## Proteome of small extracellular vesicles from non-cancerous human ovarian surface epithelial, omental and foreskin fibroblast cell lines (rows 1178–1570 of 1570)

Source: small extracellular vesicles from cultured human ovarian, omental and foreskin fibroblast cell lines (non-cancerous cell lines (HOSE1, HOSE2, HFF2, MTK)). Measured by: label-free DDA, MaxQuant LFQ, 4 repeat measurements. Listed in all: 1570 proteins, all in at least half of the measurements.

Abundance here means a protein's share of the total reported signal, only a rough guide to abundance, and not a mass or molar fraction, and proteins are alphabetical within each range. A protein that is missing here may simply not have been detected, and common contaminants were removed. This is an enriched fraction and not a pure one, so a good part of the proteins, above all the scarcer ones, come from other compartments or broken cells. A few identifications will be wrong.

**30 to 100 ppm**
ATP6V1E1 (V-type proton ATPase subunit E 1); EPN1 (Epsin-1); GGCT (Gamma-glutamylcyclotransferase); GSK3B (Glycogen synthase kinase-3 beta); LLGL1 (Lethal(2) giant larvae protein homolog 1); LRIG1 (Leucine-rich repeats and immunoglobulin-like domains protein 1); PI4K2A (Phosphatidylinositol 4-kinase type 2-alpha); PRKAR1A (cAMP-dependent protein kinase type I-alpha regulatory subunit); RPL10 (Large ribosomal subunit protein uL16).
RPL27 (Large ribosomal subunit protein eL27); SPARC (SPARC); TIMP1 (Metalloproteinase inhibitor 1); VCAN (Versican core protein).

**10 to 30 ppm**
ABCC3 (ATP-binding cassette sub-family C member 3); ABR (Active breakpoint cluster region-related protein); ACTL6A (Actin-like protein 6A); ADCY9 (Adenylate cyclase type 9); ADGRL4 (Adhesion G protein-coupled receptor L4); ANKH (Mineralization regulator ANKH); ANKIB1 (Ankyrin repeat and IBR domain-containing protein 1); ANXA3 (Annexin A3); AP1G1 (AP-1 complex subunit gamma-1); ARCN1 (Coatomer subunit delta); ARHGEF2 (Rho guanine nucleotide exchange factor 2); ARMT1 (Damage-control phosphatase ARMT1); ATP11B (Phospholipid-transporting ATPase IF); ATP6V1D (V-type proton ATPase subunit D); ATP6V1H (V-type proton ATPase subunit H); BLVRB (Flavin reductase (NADPH)).
BMPR2 (Bone morphogenetic protein receptor type-2); BTN3A3 (Butyrophilin subfamily 3 member A3); C12orf57 (Protein C10); C1R (Complement C1r subcomponent); CAD (Multifunctional protein CAD); CAMK2D (Calcium/calmodulin-dependent protein kinase type II subunit delta); CARS1 (Cysteine--tRNA ligase, cytoplasmic); CASP3 (Caspase-3); CAVIN1 (Caveolae-associated protein 1); CC2D1B (Coiled-coil and C2 domain-containing protein 1B); CCDC50 (Coiled-coil domain-containing protein 50); CDK1 (Cyclin-dependent kinase 1); CLDN1 (Claudin-1); CLEC11A (C-type lectin domain family 11 member A); CLU (Clusterin); CNN1 (Calponin-1).
COL15A1 (Collagen alpha-1(XV) chain); COL4A1 (Collagen alpha-1(IV) chain); COMT (Catechol O-methyltransferase); COPA (Coatomer subunit alpha); COPS2 (COP9 signalosome complex subunit 2); COPS5 (COP9 signalosome complex subunit 5); COPS8 (COP9 signalosome complex subunit 8); CPNE8 (Copine-8); CS (Citrate synthase, mitochondrial); CSNK1G2 (Casein kinase I isoform gamma-2); CSNK2A1/CSNK2A3 (Casein kinase II subunit alpha); CSPG4 (Chondroitin sulfate proteoglycan 4); CUL1 (Cullin-1); CUL5 (Cullin-5); DCTD (Deoxycytidylate deaminase); DCTN2 (Dynactin subunit 2).
DDB1 (DNA damage-binding protein 1); DDT/DDTL (D-dopachrome decarboxylase); DDX1 (ATP-dependent RNA helicase DDX1); DDX6 (Probable ATP-dependent RNA helicase DDX6); DHX9 (ATP-dependent RNA helicase A); DLG5 (Disks large homolog 5); DNAJB1 (DnaJ homolog subfamily B member 1); DNAJB2 (DnaJ homolog subfamily B member 2); DNM2 (Dynamin-2); DNPEP (Aspartyl aminopeptidase); DOCK9 (Dedicator of cytokinesis protein 9); DTYMK (Thymidylate kinase); DUT (Deoxyuridine 5'-triphosphate nucleotidohydrolase, mitochondrial); EDNRA (Endothelin-1 receptor); EFHD2 (EF-hand domain-containing protein D2); EHBP1L1 (EH domain-binding protein 1-like protein 1).
EIF3A (Eukaryotic translation initiation factor 3 subunit A); EIF3B (Eukaryotic translation initiation factor 3 subunit B); EIF3F (Eukaryotic translation initiation factor 3 subunit F); EIF3I (Eukaryotic translation initiation factor 3 subunit I); EIF3L (Eukaryotic translation initiation factor 3 subunit L); EIF4A3 (Eukaryotic initiation factor 4A-III); EIF4E (Eukaryotic translation initiation factor 4E); EIF5 (Eukaryotic translation initiation factor 5); ELMO2 (Engulfment and cell motility protein 2); EMB (Embigin); EMILIN1 (EMILIN-1); EML2 (Echinoderm microtubule-associated protein-like 2); EPB41L5 (Band 4.1-like protein 5); EPRS1 (Bifunctional glutamate/proline--tRNA ligase); EPS15L1 (Epidermal growth factor receptor substrate 15-like 1); EVI2B (Protein EVI2B).
FAM114A1 (Protein NOXP20); FARP2 (FERM, ARHGEF and pleckstrin domain-containing protein 2); FH (Fumarate hydratase, mitochondrial); FKBP4 (Peptidyl-prolyl cis-trans isomerase FKBP4); FZD6 (Frizzled-6); GALE (UDP-glucose 4-epimerase); GCLM (Glutamate--cysteine ligase regulatory subunit); GET3 (ATPase GET3); GFUS (GDP-L-fucose synthase); GIT2 (ARF GTPase-activating protein GIT2); GLIPR1 (Glioma pathogenesis-related protein 1); GLTP (Glycolipid transfer protein); GMPPB (Mannose-1-phosphate guanylyltransferase catalytic subunit beta); GNA12 (Guanine nucleotide-binding protein subunit alpha-12); GNPDA2 (Glucosamine-6-phosphate deaminase 2); GNPNAT1 (Glucosamine 6-phosphate N-acetyltransferase).
GPR39 (G-protein coupled receptor 39); GPS1 (COP9 signalosome complex subunit 1); GRHPR (Glyoxylate reductase/hydroxypyruvate reductase); GRK6 (G protein-coupled receptor kinase 6); GSDME (Gasdermin-E); GSPT1 (Eukaryotic peptide chain release factor GTP-binding subunit ERF3A); GSR (Glutathione reductase, mitochondrial); HARS1 (Histidine--tRNA ligase, cytoplasmic); HLA-F (HLA class I histocompatibility antigen, alpha chain F); HNRNPA1/HNRNPA1L3/HNRNPA1L2 (Heterogeneous nuclear ribonucleoprotein A1); HNRNPA3 (Heterogeneous nuclear ribonucleoprotein A3); HNRNPL (Heterogeneous nuclear ribonucleoprotein L); HNRNPR (Heterogeneous nuclear ribonucleoprotein R); HUWE1 (E3 ubiquitin-protein ligase HUWE1); HYI (Putative hydroxypyruvate isomerase); IAH1 (Isoamyl acetate-hydrolyzing esterase 1 homolog).
IARS1 (Isoleucine--tRNA ligase, cytoplasmic); IFT25 (Intraflagellar transport protein 25 homolog); IGF1R (Insulin-like growth factor 1 receptor); IL17RA (Interleukin-17 receptor A); IL6ST (Interleukin-6 receptor subunit beta); ILF3 (Interleukin enhancer-binding factor 3); IPO9 (Importin-9); ITPA (Inosine triphosphate pyrophosphatase); KCTD12 (BTB/POZ domain-containing protein KCTD12); KHDRBS1 (KH domain-containing, RNA-binding, signal transduction-associated protein 1); KPNA2 (Importin subunit alpha-1); KPNA3 (Importin subunit alpha-4); KPNA6/KPNA5 (Importin subunit alpha-7); KYAT3 (Kynurenine--oxoglutarate transaminase 3); LAMTOR2 (Ragulator complex protein LAMTOR2); LARS1 (Leucine--tRNA ligase, cytoplasmic).
LIX1L (LIX1-like protein); LTBR (Tumor necrosis factor receptor superfamily member 3); LUM (Lumican); LYPLA2 (Acyl-protein thioesterase 2); MARK2 (Serine/threonine-protein kinase MARK2); MCTS1 (Malignant T-cell-amplified sequence 1); ME1 (NADP-dependent malic enzyme); MPP1 (55 kDa erythrocyte membrane protein); MRAS (Ras-related protein M-Ras); MXRA8 (Matrix remodeling-associated protein 8); MYD88 (Myeloid differentiation primary response protein MyD88); MYL9 (Myosin regulatory light polypeptide 9); MYO10 (Unconventional myosin-X); NAP1L4 (Nucleosome assembly protein 1-like 4); NCAM2 (Neural cell adhesion molecule 2); NEDD8 (Ubiquitin-like protein NEDD8).
NINJ1 (Ninjurin-1); NIT2 (Omega-amidase NIT2); NOTCH1 (Neurogenic locus notch homolog protein 1); NRDC (Nardilysin); NSFL1C (NSFL1 cofactor p47); NTM (Neurotrimin); NUCB2 (Nucleobindin-2); PAK4 (Serine/threonine-protein kinase PAK 4); PALM2AKAP2 (PALM2-AKAP2 fusion protein); PAPPA (Pappalysin-1); PAPSS2 (Bifunctional 3'-phosphoadenosine 5'-phosphosulfate synthase 2); PCDHGB2 (Protocadherin gamma-B2); PDE8A (High affinity cAMP-specific and IBMX-insensitive 3',5'-cyclic phosphodiesterase 8A); PDGFC (Platelet-derived growth factor C); PFDN5 (Prefoldin subunit 5); PFKM (ATP-dependent 6-phosphofructokinase, muscle type).
PGM1 (Phosphoglucomutase-1); PGM2 (Phosphopentomutase); PHACTR4 (Phosphatase and actin regulator 4); PHLDB1 (Pleckstrin homology-like domain family B member 1); PIP5K1C (Phosphatidylinositol 4-phosphate 5-kinase type-1 gamma); PLCB4 (1-phosphatidylinositol 4,5-bisphosphate phosphodiesterase beta-4); PLEC (Plectin); PLOD1 (Procollagen-lysine,2-oxoglutarate 5-dioxygenase 1); PNMA2 (Paraneoplastic antigen Ma2); PODXL (Podocalyxin); PPME1 (Protein phosphatase methylesterase 1); PPP1CC (Serine/threonine-protein phosphatase PP1-gamma catalytic subunit); PPP1R12A (Protein phosphatase 1 regulatory subunit 12A); PPP1R7 (Protein phosphatase 1 regulatory subunit 7); PPP2R5D (Serine/threonine-protein phosphatase 2A 56 kDa regulatory subunit delta isoform); PRKAB1 (5'-AMP-activated protein kinase subunit beta-1).
PRKACA (cAMP-dependent protein kinase catalytic subunit alpha); PRKAR2A (cAMP-dependent protein kinase type II-alpha regulatory subunit); PRKCA (Protein kinase C alpha type); PRMT1 (Protein arginine N-methyltransferase 1); PRMT5 (Protein arginine N-methyltransferase 5); PRPF8 (Pre-mRNA-processing-splicing factor 8); PRSS23 (Serine protease 23); PSMB9 (Proteasome subunit beta type-9); PSMD1 (26S proteasome non-ATPase regulatory subunit 1); PSMD4 (26S proteasome non-ATPase regulatory subunit 4); PSMF1 (Proteasome inhibitor PI31 subunit); PTPRE (Receptor-type tyrosine-protein phosphatase epsilon); PTPRM (Receptor-type tyrosine-protein phosphatase mu); PXN (Paxillin); RAB31 (Ras-related protein Rab-31); RAB6D/RAB6C (Ras-related protein Rab-6D).
RARS1 (Arginine--tRNA ligase, cytoplasmic); RGS17 (Regulator of G-protein signaling 17); RIC8A (Chaperone Ric-8A); RIPOR1 (Rho family-interacting cell polarization regulator 1); RNF149 (E3 ubiquitin-protein ligase RNF149); RO60 (RNA-binding protein RO60); RPL3 (Large ribosomal subunit protein uL3); RPL4 (Large ribosomal subunit protein uL4); RPS10/RPS10P5 (Small ribosomal subunit protein eS10); RPS25 (Small ribosomal subunit protein eS25); S1PR2 (Sphingosine 1-phosphate receptor 2); SEC16A (Protein transport protein Sec16A); SEC24D (Protein transport protein Sec24D); SEPTIN9 (Septin-9); SERPINB8 (Serpin B8); SH3GLB1 (Endophilin-B1).
SH3KBP1 (SH3 domain-containing kinase-binding protein 1); SHMT2 (Serine hydroxymethyltransferase, mitochondrial); SLC22A4 (Solute carrier family 22 member 4); SLC23A2 (Solute carrier family 23 member 2); SLC8A1 (Sodium/calcium exchanger 1); SMAD1 (Mothers against decapentaplegic homolog 1); SNTB2 (Beta-2-syntrophin); SNX17 (Sorting nexin-17); SNX3 (Sorting nexin-3); SRGAP1 (SLIT-ROBO Rho GTPase-activating protein 1); SRPX (Sushi repeat-containing protein SRPX); SRXN1 (Sulfiredoxin-1); SSB (Lupus La protein); SSBP1 (Single-stranded DNA-binding protein, mitochondrial); SSC5D (Soluble scavenger receptor cysteine-rich domain-containing protein SSC5D); STK25 (Serine/threonine-protein kinase 25).
STK38L (Serine/threonine-protein kinase 38-like); STK39 (STE20/SPS1-related proline-alanine-rich protein kinase); STX8 (Syntaxin-8); SUGT1 (Protein SGT1 homolog); SWAP70 (Switch-associated protein 70); SYNCRIP (Heterogeneous nuclear ribonucleoprotein Q); TBC1D24 (TBC1 domain family member 24); TES (Testin); TGFBR1 (TGF-beta receptor type-1); THOP1 (Thimet oligopeptidase); TIGAR (Fructose-2,6-bisphosphatase TIGAR); TIPRL (TIP41-like protein); TLNRD1 (Talin rod domain-containing protein 1); TM9SF3 (Transmembrane 9 superfamily member 3); TMED9 (Transmembrane emp24 domain-containing protein 9); TMEM87B (Transmembrane protein 87B).
TNFRSF10A (Tumor necrosis factor receptor superfamily member 10A); TNPO3 (Transportin-3); TPM2 (Tropomyosin beta chain); TPP1 (Tripeptidyl-peptidase 1); TPP2 (Tripeptidyl-peptidase 2); TRHDE (Thyrotropin-releasing hormone-degrading ectoenzyme); TRPV2 (Transient receptor potential cation channel subfamily V member 2); TYK2 (Non-receptor tyrosine-protein kinase TYK2); UAP1 (UDP-N-acetylhexosamine pyrophosphorylase); UBA6 (Ubiquitin-like modifier-activating enzyme 6); UBASH3B (Ubiquitin-associated and SH3 domain-containing protein B); UBE2Z (Ubiquitin-conjugating enzyme E2 Z); UBXN6 (UBX domain-containing protein 6); UEVLD (Ubiquitin-conjugating enzyme E2 variant 3); USP14 (Ubiquitin carboxyl-terminal hydrolase 14); USP46 (Ubiquitin carboxyl-terminal hydrolase 46).
USP9X (Ubiquitin carboxyl-terminal hydrolase 9X); UTRN (Utrophin); VAT1L (Synaptic vesicle membrane protein VAT-1 homolog-like); VEPH1 (Ventricular zone-expressed PH domain-containing protein homolog 1); VPS25 (Vacuolar protein-sorting-associated protein 25); VPS26A (Vacuolar protein sorting-associated protein 26A); XPNPEP1 (Xaa-Pro aminopeptidase 1).

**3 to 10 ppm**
ABCC4 (ATP-binding cassette sub-family C member 4); ACADVL (Very long-chain specific acyl-CoA dehydrogenase, mitochondrial); ADGRL2 (Adhesion G protein-coupled receptor L2); ADRM1 (Proteasomal ubiquitin receptor ADRM1); ALDH1A1 (Aldehyde dehydrogenase 1A1); AP1M1 (AP-1 complex subunit mu-1); APEH (Acylamino-acid-releasing enzyme); ARHGAP17 (Rho GTPase-activating protein 17); ARL1 (ADP-ribosylation factor-like protein 1); ARVCF (Splicing regulator ARVCF); ASS1 (Argininosuccinate synthase); ATL3 (Atlastin-3); ATP2C1 (Calcium-transporting ATPase type 2C member 1); ATP6V1C1 (V-type proton ATPase subunit C 1); ATP7A (Copper-transporting ATPase 1); BIN1 (Myc box-dependent-interacting protein 1).
BST2 (Bone marrow stromal antigen 2); C11orf54 (Ester hydrolase C11orf54); CACYBP (Calcyclin-binding protein); CD248 (Endosialin); CNBP (CCHC-type zinc finger nucleic acid binding protein); CNNM3 (Metal transporter CNNM3); COL5A1 (Collagen alpha-1(V) chain); COLGALT1 (Procollagen galactosyltransferase 1); CUL2 (Cullin-2); CYB5R3 (NADH-cytochrome b5 reductase 3); DAAM1 (Disheveled-associated activator of morphogenesis 1); DCTN1 (Dynactin subunit 1); DIAPH1 (Protein diaphanous homolog 1); DLST (Dihydrolipoyllysine-residue succinyltransferase component of 2-oxoglutarate dehydrogenase complex, mitochondrial); DNM1L (Dynamin-1-like protein); DRG1 (Developmentally-regulated GTP-binding protein 1).
DYNLT1 (Dynein light chain Tctex-type 1); EIF2B1 (Translation initiation factor eIF2B subunit alpha); EIF3C/EIF3CL (Eukaryotic translation initiation factor 3 subunit C); EIF3G (Eukaryotic translation initiation factor 3 subunit G); EIF3H (Eukaryotic translation initiation factor 3 subunit H); EIF3M (Eukaryotic translation initiation factor 3 subunit M); EIF4G1 (Eukaryotic translation initiation factor 4 gamma 1); EIF4G2 (Eukaryotic translation initiation factor 4 gamma 2); ERP44 (Endoplasmic reticulum resident protein 44); FBN1 (Fibrillin-1); FKBP9 (Peptidyl-prolyl cis-trans isomerase FKBP9); FNTA (Protein farnesyltransferase/geranylgeranyltransferase type-1 subunit alpha); G3BP1 (Ras GTPase-activating protein-binding protein 1); GALK1 (Galactokinase); GPR107 (Protein GPR107); GRK5 (G protein-coupled receptor kinase 5).
GYG1 (Glycogenin-1); HNRNPM (Heterogeneous nuclear ribonucleoprotein M); HSPA2 (Heat shock-related 70 kDa protein 2); ILF2 (Interleukin enhancer-binding factor 2); LRP10 (Low-density lipoprotein receptor-related protein 10); LRRC1 (Leucine-rich repeat-containing protein 1); LRRC17 (Leucine-rich repeat-containing protein 17); MACF1 (Microtubule-actin cross-linking factor 1, isoforms 1/2/3/4/5); MAN2A1 (Alpha-mannosidase 2); MAPK14 (Mitogen-activated protein kinase 14); MARS1 (Methionine--tRNA ligase, cytoplasmic); MAT2B (Methionine adenosyltransferase 2 subunit beta); NHS (Actin remodeling regulator NHS); NMT1 (Glycylpeptide N-tetradecanoyltransferase 1); OGA (Protein O-GlcNAcase); PACS1 (Phosphofurin acidic cluster sorting protein 1).
PAIP1 (Polyadenylate-binding protein-interacting protein 1); PDLIM1 (PDZ and LIM domain protein 1); PGP (Glycerol-3-phosphate phosphatase); PIEZO1 (Piezo-type mechanosensitive ion channel component 1); PKP4 (Plakophilin-4); PPP2R5C (Serine/threonine-protein phosphatase 2A 56 kDa regulatory subunit gamma isoform); PPP6C (Serine/threonine-protein phosphatase 6 catalytic subunit); PSMB8 (Proteasome subunit beta type-8); PSMD5 (26S proteasome non-ATPase regulatory subunit 5); PSPH (Phosphoserine phosphatase); PTK2 (Focal adhesion kinase 1); PTPA (Serine/threonine-protein phosphatase 2A activator); PUDP (Pseudouridine-5'-phosphatase); RAD23A (UV excision repair protein RAD23 homolog A); RASA1 (Ras GTPase-activating protein 1); RBBP4 (Histone-binding protein RBBP4).
RPL15 (Large ribosomal subunit protein eL15); RRM2B (Ribonucleoside-diphosphate reductase subunit M2 B); RTRAF (RNA transcription, translation and transport factor protein); SLC17A5 (Sialin); SMAD5 (Mothers against decapentaplegic homolog 5); TNPO2 (Transportin-2); TOM1L2 (TOM1-like protein 2); TOP1 (DNA topoisomerase 1); TPD52L2 (Tumor protein D54); TRIM25 (E3 ubiquitin/ISG15 ligase TRIM25); TRIP12 (E3 ubiquitin-protein ligase TRIP12); ULBP1 (UL16-binding protein 1); UNC45A (Protein unc-45 homolog A); USP13 (Ubiquitin carboxyl-terminal hydrolase 13); USP6NL (USP6 N-terminal-like protein); VAC14 (Protein VAC14 homolog).
VARS1 (Valine--tRNA ligase); VTI1B (Vesicle transport through interaction with t-SNAREs homolog 1B); WASF3 (Actin-binding protein WASF3); WDFY1 (WD repeat and FYVE domain-containing protein 1); ZFAND2B (AN1-type zinc finger protein 2B).

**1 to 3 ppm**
BAIAP2 (BAR/IMD domain-containing adapter protein 2); CAPG (Macrophage-capping protein); CD2AP (CD2-associated protein); CKAP5 (Cytoskeleton-associated protein 5); EIF3E (Eukaryotic translation initiation factor 3 subunit E); EIF5B (Eukaryotic translation initiation factor 5B); GCLC (Glutamate--cysteine ligase catalytic subunit); GCN1 (Stalled ribosome sensor GCN1); MAP1B (Microtubule-associated protein 1B); MMS19 (MMS19 nucleotide excision repair protein homolog); NPLOC4 (Nuclear protein localization protein 4 homolog); NUCKS1 (Nuclear ubiquitous casein and cyclin-dependent kinase substrate 1); PFAS (Phosphoribosylformylglycinamidine synthase); SEC24C (Protein transport protein Sec24C); SNAP29 (Synaptosomal-associated protein 29).
TSNAX (Translin-associated protein X).